Rpl3 Large ribosomal subunit protein uL3, Mus musculus (entries 1 to 299 of 599)

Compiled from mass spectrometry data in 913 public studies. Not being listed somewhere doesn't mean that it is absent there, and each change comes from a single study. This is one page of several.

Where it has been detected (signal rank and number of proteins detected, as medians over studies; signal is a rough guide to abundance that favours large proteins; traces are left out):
bone marrow inflammatory monocytes	no. 24 of 6700 (1 study)
reticulocytes	no. 20 of 2000 (1 study)
lymph node T cells	no. 40 of 7000 (1 study)
pancreatic cancer organoids	no. 42 of 5100 (1 study)
N9 microglia	no. 48 of 6300 (1 study)
posterior presomitic mesoderm	no. 54 of 7400 (1 study)
head	no. 53 of 5800 (1 study)
anterior presomitic mesoderm	no. 61 of 7500 (1 study)
immortalized macrophages	no. 42 of 3400 (2 studies, 41 to 43)
CLU177 cells	no. 46 of 4100 (1 study)
kidney medullary cells	no. 48 of 4200 (1 study)
Paneth cells (Mus musculus with Salmonella enterica)	no. 51 of 4600 (1 study)
hematopoietic progenitor cells	no. 62 of 6600 (1 study)
somites	no. 67 of 7500 (1 study)
gastruloids	no. 55 of 5000 (1 study)
blood progenitor cells	no. 73 of 8300 (1 study)
ML-1 cells	no. 70 of 7000 (1 study)
Ba/F3 cells	no. 59 of 4900 (3 studies, 44 to 80)
spinal cord stem cell cultures	no. 59 of 4900 (1 study)
Paneth cells	no. 61 of 4600 (1 study)
retinal progenitor cells	no. 63 of 4700 (1 study)
preCFU-E bone marrow progenitors	no. 64 of 4400 (1 study)
LLC cells	no. 73 of 5500 (1 study)
pancreas	no. 70 of 4800 (4 studies, 41 to 170)
pluripotent stem cells	no. 89 of 7000 (1 study)
Th17 cells	no. 72 of 4600 (2 studies, 44 to 100)
IMG microglial cells	no. 94 of 7700 (2 studies, 50 to 140)
CGR8 cells	no. 86 of 6000 (1 study)
neuroblastoma tumor	no. 100 of 8200 (2 studies, 60 to 140)
BV-2 cells	no. 89 of 6000 (5 studies, 54 to 99)
leukemia stem cells	no. 90 of 6100 (2 studies, 80 to 99)
small cell lung cancer cells	no. 88 of 5700 (1 study)
T-cell blasts	no. 75 of 4100 (1 study)
embryonic stem cells	no. 82 of 4900 (26 studies, middle half 53 to 120)
cardiac endothelial cells	no. 54 of 2100 (1 study)
primary myoblasts	no. 84 of 5000 (2 studies, 68 to 99)
B16-F10 cells	no. 100 of 7400 (1 study)
CD8+ T cells	no. 96 of 6500 (15 studies, middle half 61 to 130)
embryo head	no. 100 of 7400 (1 study)
cytotoxic T cells	no. 98 of 6600 (5 studies, 52 to 99)
spermatogonia	no. 94 of 5900 (2 studies, 50 to 140)
T cells	no. 86 of 5100 (4 studies, 69 to 200)
colon (Mus musculus with Citrobacter rodentium)	no. 84 of 4700 (1 study)
KP-1 cells	no. 75 of 3600 (1 study)
iKras PDAC cells	no. 91 of 5100 (1 study)
bone marrow monocytes	no. 82 of 4100 (1 study)
naive CD8+ T cells	no. 90 of 4700 (2 studies, 17 to 160)
MEF cells	no. 94 of 5100 (1 study)
Pfa1 cells	no. 84 of 4100 (1 study)
submandibular gland	no. 82 of 3900 (1 study)
fibroblasts	no. 110 of 6400 (2 studies, 100 to 110)
B16 cells	no. 100 of 5600 (1 study)
osteoclasts	no. 79 of 3400 (1 study)
mIMCD-3 cells	no. 97 of 5100 (2 studies, 54 to 140)
AML cells	no. 100 of 5600 (1 study)
J774A.1 cells	no. 80 of 3200 (2 studies, 22 to 140)
NSC-34 cells	no. 110 of 6300 (1 study)
tenocytes	no. 120 of 6200 (1 study)
blood basophils	no. 90 of 3700 (1 study)
lens	no. 83 of 3100 (2 studies, 78 to 88)
immortalized bone marrow-derived macrophages	no. 100 of 4400 (5 studies, 80 to 140)
cortical projection neurons	no. 58 of 1400 (1 study)
LM3 cells	no. 120 of 5800 (1 study)
activated B cells	no. 140 of 7800 (2 studies, 75 to 200)
Hoxb8-FL cells	no. 81 of 2600 (1 study)
spinal cord neural stem cells	no. 120 of 5400 (1 study)
EpH4 cells	no. 71 of 1800 (1 study)
preMegE bone marrow progenitors	no. 110 of 4200 (1 study)
J774A.1 cells (Mus musculus with Mycobacterium smegmatis)	no. 35 of 430 (1 study)
MutuDC cells	no. 140 of 6400 (1 study)
spinal cord macrophages	no. 160 of 8400 (1 study)
NIH-3T3 cells	no. 110 of 4300 (9 studies, middle half 93 to 170)
BMA3.1A7 cells	no. 130 of 5500 (1 study)
MPC3 cells	no. 88 of 2500 (1 study)
Y1 cells	no. 100 of 3400 (1 study)
preosteoclasts	no. 130 of 5600 (1 study)
cortical astrocytes	no. 150 of 6500 (1 study)
LSK hematopoietic stem and progenitor cells	no. 72 of 1500 (1 study)
lymph node fibroblastic reticular cells	no. 98 of 2800 (1 study)
natural killer cells	no. 130 of 4600 (2 studies, 110 to 160)
intestinal organoids	no. 140 of 4600 (3 studies, 58 to 260)
embryonic fibroblasts	no. 140 of 4800 (26 studies, middle half 95 to 180)
lineage-negative bone marrow cells	no. 130 of 4000 (1 study)
B cells	no. 160 of 6000 (3 studies, 160 to 170)
blastocyst	no. 130 of 4200 (5 studies, 68 to 610)
distal colon	no. 160 of 6000 (1 study)
AML12 cells	no. 130 of 4100 (3 studies, 70 to 210)
pancreatic epithelial cells	no. 150 of 5400 (1 study)
E0771 cells	no. 160 of 6000 (1 study)
bone marrow-derived dendritic cells (Mus musculus with Murine coronavirus)	no. 100 of 2600 (1 study)
CD4+ T cells	no. 160 of 6100 (9 studies, middle half 110 to 210)
fetal liver HSPCs	no. 130 of 3800 (1 study)
Pfa1 embryonic fibroblasts	no. 94 of 1900 (1 study)
bone marrow pro/pre-B cells	no. 140 of 4200 (1 study)
cancer-associated fibroblasts	no. 170 of 5500 (1 study)
cultured microglia	no. 190 of 7000 (1 study)
pericytes	no. 160 of 5000 (1 study)
activated splenocytes	no. 160 of 5000 (1 study)
lung tumor-derived cells	no. 98 of 1800 (1 study)
Th2 cells	no. 200 of 7200 (2 studies, 16 to 380)
intestinal crypts	no. 140 of 3800 (2 studies, 24 to 260)
proximal colon	no. 180 of 5900 (1 study)
dorsal root ganglion	no. 210 of 7900 (3 studies, 150 to 210)
neural stem cells	no. 140 of 3600 (4 studies, 64 to 390)
CT26 cells	no. 110 of 2100 (1 study)
spleen B cells	no. 190 of 5900 (2 studies, 180 to 190)
pre-B cells	no. 130 of 3000 (2 studies, 61 to 200)
neural progenitor cells	no. 120 of 2400 (3 studies, 41 to 190)
thymus	no. 220 of 7800 (3 studies, 140 to 330)
neocortex	no. 180 of 5100 (1 study)
C2C12 cells	no. 200 of 6100 (2 studies, 130 to 260)
calvarial osteoblasts	no. 180 of 4800 (1 study)
cortical thymic epithelial cells	no. 140 of 2900 (1 study)
spleen	no. 200 of 6100 (13 studies, middle half 170 to 300)
cortical neurons (Mus musculus with West Nile virus)	no. 180 of 4800 (1 study)
cecum	no. 170 of 4200 (1 study)
colon epithelial cells	no. 180 of 4700 (5 studies, 120 to 340)
cardiac outflow tract	no. 210 of 6200 (1 study)
pancreatic cancer cells	no. 220 of 7100 (1 study)
lung tumor	no. 190 of 5000 (2 studies, 130 to 250)
pancreatic islets	no. 200 of 5500 (7 studies, 16 to 390)
granulosa cells	no. 150 of 3200 (1 study)
Hoxb8 progenitor cells	no. 190 of 4800 (1 study)
alveolar type 2 cells	no. 170 of 3700 (1 study)
muscle satellite cells	no. 140 of 2700 (1 study)
Hepa 1-6 cells	no. 210 of 6100 (2 studies, 180 to 250)
stomach	no. 240 of 7700 (3 studies, 230 to 540)
lung adenocarcinoma cells	no. 200 of 5500 (1 study)
spermatocytes	no. 230 of 7000 (1 study)
colon epithelium (Mus musculus with Citrobacter rodentium)	no. 220 of 6300 (1 study)
sublingual gland	no. 180 of 3900 (1 study)
intestinal epithelial cells	no. 240 of 7300 (1 study)
embryo	no. 210 of 5400 (2 studies, 48 to 380)
RAW264.7 cells (Mus musculus with Streptococcus suis)	no. 160 of 2800 (1 study)
mammary tumor cells	no. 150 of 2800 (2 studies, 100 to 200)
Hoxb8-derived macrophages	no. 210 of 5100 (2 studies, 200 to 220)
MIN6 cells	no. 220 of 5600 (2 studies, 110 to 340)
ileum	no. 120 of 1600 (3 studies, 110 to 940)
cortical neurons	no. 210 of 4900 (9 studies, middle half 180 to 340)
peritoneal exudate cells	no. 210 of 4700 (1 study)
Neuro-2a cells	no. 220 of 5200 (4 studies, 120 to 320)
RAW264.7 cells	no. 190 of 3800 (6 studies, 91 to 370)
bone marrow-derived dendritic cells	no. 170 of 2900 (2 studies, 130 to 220)
ileum (Mus musculus with Schistosoma mansoni)	no. 110 of 1100 (1 study)
hematopoietic stem cells	no. 130 of 1500 (3 studies, 97 to 210)
mast cells	no. 270 of 6600 (1 study)
GT1-7 cells	no. 210 of 3700 (1 study)
C2C12 myoblasts	no. 140 of 1700 (1 study)
reprogrammed hepatocytes	no. 210 of 3800 (1 study)
small intestine	no. 250 of 5200 (3 studies, 200 to 310)
peritoneal macrophages	no. 280 of 6800 (1 study)
gastric epithelial cells	no. 230 of 4400 (1 study)
γδT17 cells	no. 270 of 6100 (1 study)
alveolar macrophages	no. 220 of 4000 (1 study)
activated T cells	no. 170 of 2300 (1 study)
colon	no. 200 of 3300 (12 studies, middle half 170 to 300)
macrophages	no. 270 of 5500 (2 studies, 150 to 380)
abscess interface (Mus musculus with Staphylococcus aureus)	no. 170 of 2200 (1 study)
TtT/GF cells	no. 160 of 2000 (1 study)
gonadal white adipocytes	no. 320 of 7600 (1 study)
embryonic heart ventricle	no. 83 of 500 (1 study)
bEnd.3 cells	no. 270 of 5300 (2 studies, 150 to 390)
round spermatids	no. 290 of 6100 (2 studies, 240 to 350)
KPK cells	no. 230 of 3700 (1 study)
3T3-L1 adipocytes	no. 210 of 3000 (1 study)
bone marrow	no. 200 of 2600 (5 studies, 11 to 220)
NCU10K cells	no. 230 of 3600 (1 study)
liver-recruited macrophages	no. 270 of 4600 (1 study)
kidney tubules	no. 310 of 6100 (2 studies, 280 to 340)
paw skin	no. 330 of 6900 (2 studies, 310 to 350)
muscle stem cells	no. 310 of 5900 (2 studies, 150 to 460)
glomerular endothelial cells	no. 260 of 4000 (1 study)
RIL-175 cells	no. 180 of 1900 (1 study)
primary neurons	no. 290 of 5000 (2 studies, 240 to 350)
spleen T cells	no. 240 of 3300 (1 study)
lens fiber cells	no. 200 of 2300 (1 study)
intestinal crypt (Paneth cell-enriched)	no. 140 of 1000 (1 study)
hepatocellular carcinoma tumor	no. 140 of 1100 (1 study)
marginal zone B cells	no. 310 of 4900 (1 study)
mesangial cells	no. 260 of 3500 (1 study)
splenic marginal zone B cells	no. 320 of 4900 (1 study)
prostate	no. 250 of 3100 (2 studies, 220 to 280)
induced regulatory T cells	no. 280 of 3800 (1 study)
kidney abscess (Mus musculus with Staphylococcus aureus)	no. 210 of 2100 (1 study)
MH22a cells	no. 370 of 6300 (1 study)
inhibitory forebrain neurons	no. 290 of 3800 (1 study)
ovary	no. 400 of 6900 (2 studies, 390 to 400)
morula	no. 280 of 3300 (3 studies, 170 to 350)
back skin	no. 290 of 3600 (1 study)
liver	no. 320 of 4300 (97 studies, middle half 250 to 510)
Purkinje cells	no. 250 of 2600 (1 study)
intestine	no. 380 of 6000 (4 studies, 180 to 930)
peritoneal mast cells	no. 340 of 4700 (1 study)
tendon	no. 240 of 2300 (3 studies, 110 to 540)
thoracic aorta	no. 440 of 7900 (1 study)
C2C12 myotubes	no. 300 of 3700 (4 studies, 210 to 560)
cortical GFP-negative cells	no. 310 of 3900 (2 studies, 260 to 360)
cortical cultures (Mus musculus with Human alphaherpesvirus 1)	no. 320 of 4100 (1 study)
calvaria	no. 340 of 4600 (1 study)
jejunum	no. 340 of 4500 (4 studies, 120 to 670)
large intestine	no. 430 of 7300 (1 study)
splenic red pulp macrophages	no. 410 of 6400 (1 study)
splenic CD4+ T cells	no. 210 of 1700 (1 study)
skin fibroblasts	no. 390 of 5400 (1 study)
forepaw	no. 310 of 3500 (1 study)
colon crypt stem cells	no. 220 of 1600 (1 study)
kidney glomerulus	no. 510 of 8800 (1 study)
bone marrow neutrophils	no. 330 of 3700 (4 studies, 240 to 530)
bone marrow-derived macrophages	no. 320 of 3600 (13 studies, middle half 280 to 420)
Hoxb8-derived neutrophils	no. 340 of 3900 (1 study)
colonic mucus	no. 210 of 1500 (1 study)
kidney cortex	no. 230 of 1800 (1 study)
cortico-hippocampal neurons	no. 340 of 3800 (1 study)
tail tendon	no. 270 of 2300 (1 study)
hepatocytes	no. 340 of 3600 (6 studies, 160 to 2300)
microglia	no. 420 of 5600 (10 studies, middle half 250 to 1000)
kidney (Mus musculus with Mouse kidney parvovirus)	no. 260 of 2100 (1 study)
pulmonary artery smooth muscle cells	no. 270 of 2200 (1 study)
embryonic cerebral cortex	no. 450 of 6200 (2 studies, 240 to 660)
ear dermis	no. 260 of 2000 (1 study)
skin	no. 310 of 2600 (4 studies, 160 to 340)
liver endothelial cells	no. 380 of 4100 (1 study)
lung	no. 430 of 5000 (21 studies, middle half 290 to 530)
back skin dermis	no. 270 of 1900 (1 study)
colon absorptive progenitor cells	no. 250 of 1600 (1 study)
late 1-cell embryo	no. 450 of 5200 (2 studies, 300 to 610)
cortical cultures	no. 330 of 2700 (2 studies, 320 to 340)
hippocampal CA pyramidal cell layer	no. 400 of 3800 (1 study)
MII oocytes	no. 470 of 5200 (3 studies, 300 to 520)
8-cell embryo	no. 320 of 2400 (3 studies, 210 to 860)
cecal submucosal edema	no. 300 of 2100 (1 study)
brain endothelial cells	no. 400 of 3700 (6 studies, 250 to 1500)
bone marrow-derived macrophages (Mus musculus with Mycobacterium avium)	no. 300 of 2100 (1 study)
activated CD4+ T cells	no. 450 of 4600 (2 studies, 450 to 460)
small intestine epithelium	no. 440 of 4200 (2 studies, 430 to 450)
prefrontal cortex	no. 500 of 5600 (4 studies, 180 to 550)
olfactory bulb	no. 410 of 3600 (3 studies, 410 to 1400)
type II pneumocytes	no. 280 of 1600 (1 study)
circle of Willis	no. 440 of 4000 (1 study)
blood myeloid cells	no. 540 of 6000 (1 study)
nucleus pulposus	no. 460 of 4300 (1 study)
forebrain excitatory neurons	no. 480 of 4700 (1 study)
naive CD4+ T cells	no. 420 of 3500 (4 studies, 110 to 680)
neural retina	no. 560 of 6200 (2 studies, 470 to 650)
colon enterocytes	no. 280 of 1500 (1 study)
mini-oocytes	no. 560 of 6000 (1 study)
intestinal juice	no. 140 of 360 (1 study)
suprachiasmatic nucleus	no. 290 of 1500 (1 study)
colon secretory progenitor cells	no. 250 of 1100 (1 study)
testis	no. 560 of 5500 (8 studies, middle half 300 to 910)
hippocampal neurons	no. 650 of 7300 (2 studies, 560 to 740)
glomerulus	no. 500 of 4200 (5 studies, 230 to 1200)
forearm bone	no. 620 of 6400 (1 study)
oocytes	no. 350 of 2000 (8 studies, middle half 190 to 600)
late 2-cell embryo	no. 580 of 5200 (2 studies, 410 to 750)
kidney	no. 540 of 4600 (29 studies, middle half 370 to 760)
liver sinusoidal endothelial cells	no. 650 of 6500 (1 study)
thalamus	no. 580 of 5200 (2 studies, 550 to 610)
brown adipose tissue	no. 500 of 3800 (12 studies, middle half 400 to 670)
dentate gyrus granule cell layer	no. 500 of 3700 (1 study)
cerebellum	no. 490 of 3600 (11 studies, middle half 400 to 710)
epididymal white adipose tissue	no. 570 of 4800 (5 studies, 140 to 1000)
adipose tissue	no. 670 of 6500 (1 study)
colon tuft cells	no. 240 of 830 (1 study)
retina	no. 470 of 3100 (15 studies, middle half 360 to 710)
lung neutrophils	no. 540 of 4000 (2 studies, 430 to 660)
gonadal adipose tissue	no. 690 of 6400 (1 study)
left atrium	no. 630 of 5300 (2 studies, 360 to 900)
hepatoma cells	no. 800 of 8600 (1 study)
muscle-tendon junction	no. 510 of 3400 (1 study)
pelvis	no. 680 of 6100 (1 study)
dendritic cells	no. 210 of 560 (1 study)
motor cortex	no. 400 of 2100 (1 study)
right atrium	no. 650 of 5500 (2 studies, 380 to 920)
frontal cortex	no. 660 of 5400 (2 studies, 390 to 930)
heart left ventricle	no. 580 of 4200 (5 studies, 90 to 1200)
cerebral cortex	no. 620 of 4400 (16 studies, middle half 440 to 740)
brain	no. 660 of 5000 (45 studies, middle half 460 to 950)
4-cell embryo	no. 570 of 3600 (2 studies, 430 to 710)
cardiomyocytes	no. 700 of 5500 (3 studies, 620 to 710)
cornea (Mus musculus with Homo sapiens)	no. 270 of 830 (1 study)
femur	no. 760 of 6200 (1 study)
diaphragm	no. 750 of 6100 (1 study)
brainstem	no. 670 of 5000 (2 studies, 320 to 1000)
forebrain	no. 660 of 4700 (2 studies, 290 to 1000)
cerebral microvessels	no. 460 of 2300 (1 study)
monocytic MDSCs	no. 420 of 1900 (1 study)
lung fibroblasts	no. 850 of 7100 (1 study)
synovial fluid	no. 450 of 2000 (1 study)
intestinal dendritic cells	no. 240 of 580 (1 study)
cultured hippocampal neurons	no. 690 of 4400 (1 study)
subcutaneous white adipose tissue	no. 810 of 6100 (3 studies, 440 to 970)
lung endothelial cells	no. 320 of 900 (1 study)
Renca cells	no. 320 of 920 (1 study)
humerus	no. 170 of 240 (1 study)
MC3T3 cells	no. 240 of 480 (1 study)
aortic arch	no. 470 of 1900 (2 studies, 430 to 520)
oocytes and preimplantation embryos	no. 550 of 2600 (1 study)
bone marrow stromal cells	no. 310 of 800 (1 study)